## Clostridioides difficile CD630_16230, Oxidoreductase

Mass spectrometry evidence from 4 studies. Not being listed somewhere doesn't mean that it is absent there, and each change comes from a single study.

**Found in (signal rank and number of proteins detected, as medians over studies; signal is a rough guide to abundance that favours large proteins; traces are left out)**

cultured cells (Clostridioides difficile with Agathobacter rectalis) | #260 of 1700 (1 study)
cultured cells | #310 of 1600 (3 studies, 300 to 440)

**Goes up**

spores of Clostridioides difficile 630 vs vegetative cells of Clostridioides difficile 630 grown in culture; spores vs vegetative cells: 1.7-fold (n=3)